RGPD4 – RanBP2-like and GRIP domain-containing protein 4 in Homo sapiens

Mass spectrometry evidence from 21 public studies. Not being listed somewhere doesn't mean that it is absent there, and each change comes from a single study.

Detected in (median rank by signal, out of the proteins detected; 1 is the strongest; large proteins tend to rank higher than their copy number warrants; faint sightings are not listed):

aortic smooth muscle cells [rank 870 of 5300 (1 study)]
NCI-H292 cells [rank 1500 of 6000 (1 study)]
HT-29 cells [rank 2400 of 9400 (2 studies, 2200 to 2500)]
OCI cells [rank 1500 of 2900 (1 study)]
prostate cancer cells [rank 2800 of 9600 (1 study)]
Caki-1 cells [rank 1400 of 2200 (1 study)]
medulloblastoma [rank 2600 of 7200 (1 study)]
testis [rank 2500 of 5700 (1 study)]
Merkel cell carcinoma xenograft tumor (Homo sapiens with Mus musculus) [rank 3900 of 11000 (1 study)]
spleen [rank 2200 of 3200 (1 study)]
MCF10A cells [rank 3600 of 8400 (2 studies, 2400 to 4900)]
KMS-34 cells [rank 2800 of 4700 (1 study)]
RPMI 8226 cells [rank 3200 of 4900 (1 study)]
SCaBER cells [rank 3300 of 5400 (1 study)]
Ramos cells [rank 3900 of 6600 (1 study)]
pluripotent stem cells [rank 3800 of 5600 (1 study)]

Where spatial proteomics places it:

nucleus [HEK293 cells]

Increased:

iPSC 201B7 vs parental dermal fibroblasts — human induced pluripotent stem cells 201B7 vs human dermal fibroblasts HDF1388 in culture — quantified only in iPSC (n=3)
erdafitinib-resistant vs parental — human JMSU1 bladder cancer cells — 2.1-fold (n=3)
10 µM TBBPA vs DMSO (8 days) — in vitro differentiated human SGBS adipocytes — 1.6-fold (n=4)

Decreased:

activation for 18 h vs unstimulated — human Jurkat T cells — 1.6-fold (n=3)
rosiglitazone vs DMSO (4 days) — in vitro differentiated human SGBS adipocytes — 1.8-fold (n=4)

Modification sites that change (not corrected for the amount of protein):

S1271 phosphorylation (Q7Z3J3): 10% serum (10 min) vs untreated — human DLD-1 cells — 4.4-fold higher (n=4)
S1276 phosphorylation (Q7Z3J3): 10% serum (10 min) vs untreated — human DLD-1 cells — 2-fold higher (n=4)
S1305 phosphorylation (Q7Z3J3): 10% serum (10 min) vs untreated — human HaCaT cells — 1.8-fold lower (n=4)
S1305 phosphorylation (Q7Z3J3): 10% serum (10 min) vs untreated — human HepG2 cells — 2.6-fold lower (n=4)
S1487 phosphorylation (Q7Z3J3): 10% serum (10 min) vs untreated — human HaCaT cells — 2-fold lower (n=4)
S1743 phosphorylation (Q7Z3J3): 10% serum (10 min) vs untreated — human ML-1 cells — 2.5-fold lower (n=4)
S381 phosphorylation (Q7Z3J3): 10% serum (10 min) vs untreated — human DLD-1 cells — 4.4-fold lower (n=4)
S395 phosphorylation (Q7Z3J3): 10% serum (10 min) vs untreated — human cardiac myocytes (HCM) in culture — 1.5-fold lower (n=4)
S622 phosphorylation (Q7Z3J3): 10% serum (10 min) vs untreated — human ML-1 cells — 19-fold higher (n=4)
S797 phosphorylation (Q7Z3J3): 10% serum (10 min) vs untreated — human DLD-1 cells — 1.5-fold lower (n=4)
S919 phosphorylation (Q7Z3J3): 10% serum (10 min) vs untreated — human BT-474 cells — 34-fold higher (n=4)
S919 phosphorylation (Q7Z3J3): 10% serum (10 min) vs untreated — human cardiac myocytes (HCM) in culture — 340-fold higher (n=4)
S919 phosphorylation (Q7Z3J3): 10% serum (10 min) vs untreated — human DLD-1 cells — 15-fold higher (n=4)
S928 phosphorylation (Q7Z3J3): 10% serum (10 min) vs untreated — human cardiac myocytes (HCM) in culture — 5.1-fold higher (n=4)
T1475 phosphorylation (Q7Z3J3): 10% serum (10 min) vs untreated — human HepG2 cells — 3.3-fold lower (n=4)
T1483 phosphorylation (Q7Z3J3): 10% serum (10 min) vs untreated — human HaCaT cells — 1.9-fold lower (n=4)
T800 phosphorylation (Q7Z3J3): 10% serum (10 min) vs untreated — human DLD-1 cells — 1.5-fold lower (n=4)
T897 phosphorylation (Q7Z3J3): 10% serum (10 min) vs untreated — human HaCaT cells — 14-fold lower (n=4)